## Pseudomonas aeruginosa Probable 2-hydroxyacid dehydrogenase (PA3896) [Q9HXB7]

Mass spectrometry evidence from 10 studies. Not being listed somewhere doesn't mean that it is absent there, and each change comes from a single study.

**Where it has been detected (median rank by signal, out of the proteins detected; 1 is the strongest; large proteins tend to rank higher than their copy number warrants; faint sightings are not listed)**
cultured cells (Pseudomonas aeruginosa with Pseudomonas phage WCHPA-P1)	#850 of 3400 (1 study)
cultured cells	#1600 of 3100 (8 studies, middle half 1300 to 1800)
cultured cells (Pseudomonas aeruginosa with Pseudomonas phage phiKZ)	#1700 of 3000 (2 studies, 1300 to 2000)

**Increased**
oxaborole-resistant mutant 7 vs wild type [Pseudomonas aeruginosa cultured in LB medium to early stationary phase]: 1.6-fold (n=4)
oxaborole-resistant mutant 11 vs wild type [Pseudomonas aeruginosa cultured in LB medium to early stationary phase]: 1.6-fold (n=4)

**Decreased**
carbenicillin (4 h) vs untreated 4 h control [Pseudomonas aeruginosa clinical isolate LESB58 grown in cation-adjusted Mueller-Hinton broth]: 2.4-fold (n=4)